# Small molecules in human stem cell-derived glutamatergic neurons (negative-mode LC-MS)

Glutamatergic (excitatory) neurons were differentiated in culture from human pluripotent stem cells and maintained in 3N, a neural medium, before whole-cell metabolite extraction. Neurons derived from an embryonic stem cell line and from an induced pluripotent stem cell line are combined on this page. Metabolites were detected by reversed-phase liquid chromatography with negative-mode electrospray.

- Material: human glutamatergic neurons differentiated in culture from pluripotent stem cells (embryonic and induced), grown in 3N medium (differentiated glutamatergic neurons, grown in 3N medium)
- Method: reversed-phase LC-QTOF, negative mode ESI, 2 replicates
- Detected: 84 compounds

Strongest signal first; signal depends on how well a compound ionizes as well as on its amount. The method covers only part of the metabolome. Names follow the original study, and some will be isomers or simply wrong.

| rank | metabolite | detected in |
| --- | --- | --- |
| 1 | Pantothenic acid | 2/2 |
| 2 | Phenylalanine | 2/2 |
| 3 | Isoleucine | 2/2 |
| 4 | Tyrosine | 2/2 |
| 5 | Tryptophan | 2/2 |
| 6 | N-Acetylaspartic acid | 2/2 |
| 7 | Malic acid | 2/2 |
| 8 | NAD+ | 2/2 |
| 9 | Citric acid | 2/2 |
| 10 | UDP-N-acetylglucosamine | 2/2 |
| 11 | Glutamic acid | 2/2 |
| 12 | Glutathione disulfide | 2/2 |
| 13 | UDP-glucose | 2/2 |
| 14 | Pyroglutamic acid | 2/2 |
| 15 | Stearic acid | 2/2 |
| 16 | Methionine | 2/2 |
| 17 | Oleic acid | 2/2 |
| 18 | Palmitic acid | 2/2 |
| 19 | Aspartic acid | 2/2 |
| 20 | Succinic acid | 2/2 |
| 21 | Adenosine 5'-phosphosulfate | 2/2 |
| 22 | 3-Methyl-2-oxopentanoic acid | 2/2 |
| 23 | N-Acetylneuraminic acid | 2/2 |
| 24 | 4-Methyl-2-oxopentanoic acid | 2/2 |
| 25 | Isocitric acid | 2/2 |
| 26 | 3-Phosphoglyceric acid | 2/2 |
| 27 | 5-Aminopentanoic acid | 2/2 |
| 28 | FAD | 2/2 |
| 29 | N-Acetylglutamic acid | 2/2 |
| 30 | Arachidonic acid | 2/2 |
| 31 | Pyridoxine | 2/2 |
| 32 | Inosine | 2/2 |
| 33 | Myristic acid | 2/2 |
| 34 | AMP | 2/2 |
| 35 | Palmitoleic acid | 2/2 |
| 36 | Dephospho-CoA | 1/2 |
| 37 | Arginine | 2/2 |
| 38 | N-Acetylserine | 1/2 |
| 39 | Fumaric acid | 2/2 |
| 40 | Valine | 2/2 |
| 41 | GDP-glucose | 2/2 |
| 42 | Histidine | 2/2 |
| 43 | 5-Hydroxyindoleacetic acid | 2/2 |
| 44 | N-Methylglutamic acid | 2/2 |
| 45 | UDP-N-acetylgalactosamine | 2/2 |
| 46 | Pyridoxal phosphate | 2/2 |
| 47 | Heptadecanoic acid | 2/2 |
| 48 | 3-(4-Hydroxyphenyl)lactic acid | 1/2 |
| 49 | Hypoxanthine | 2/2 |
| 50 | Docosahexaenoic acid | 2/2 |
| 51 | Phosphoethanolamine | 2/2 |
| 52 | 5-Hydroxytryptophan | 2/2 |
| 53 | Lysine | 2/2 |
| 54 | Glucose 6-phosphate | 2/2 |
| 55 | Gluconic acid | 2/2 |
| 56 | FA 20:1 | 2/2 |
| 57 | UMP | 2/2 |
| 58 | LPE 18:0 | 2/2 |
| 59 | N-Acetylalanine | 1/2 |
| 60 | Serine | 2/2 |
| 61 | Guanine | 1/2 |
| 62 | Uridine | 1/2 |
| 63 | GMP | 1/2 |
| 64 | beta-Alanine | 2/2 |
| 65 | Benzoic acid | 1/2 |
| 66 | Oxalic acid | 1/2 |
| 67 | Cysteine sulfinic acid | 1/2 |
| 68 | Pyruvic acid | 1/2 |
| 69 | Lauric acid | 2/2 |
| 70 | S-Adenosylhomocysteine | 2/2 |
| 71 | Arachidic acid | 2/2 |
| 72 | Glycerol 2-phosphate | 1/2 |
| 73 | IMP | 1/2 |
| 74 | GDP-mannose | 2/2 |
| 75 | Phytanic acid | 2/2 |
| 76 | Mevalonic acid | 2/2 |
| 77 | Dihydroxyfumaric acid | 1/2 |
| 78 | CMP | 1/2 |
| 79 | bis-gamma-Glutamylcystine | 1/2 |
| 80 | gamma-Glutamylcysteine | 1/2 |
| 81 | Geranylgeranyl diphosphate | 2/2 |
| 82 | Myristoleic acid | 1/2 |
| 83 | Behenic acid | 1/2 |
| 84 | Erucic acid | 1/2 |

Medium-supplied nutrients such as pantothenic acid and essential amino acids dominate the top. N-acetylaspartic acid, a metabolite made abundantly by neurons, ranks among the leading compounds, and citric and malic acid represent the TCA cycle. Electrospray response varies widely between compounds, so ranks reflect detectability as well as amount.